**Rattus norvegicus Q6P769 (Nucleosome assembly protein 1-like 1)**

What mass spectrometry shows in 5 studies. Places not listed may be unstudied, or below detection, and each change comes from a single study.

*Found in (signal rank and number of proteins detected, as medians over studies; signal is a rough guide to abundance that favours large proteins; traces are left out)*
INS-1E cells  no. 410 of 2500 (1 study)
visual cortex  no. 650 of 1900 (1 study)
cardiomyocyte-neuron co-culture  no. 1100 of 2500 (1 study)
neurointermediate lobe of pituitary  no. 2600 of 7800 (1 study)
heart  no. 3900 of 6700 (1 study)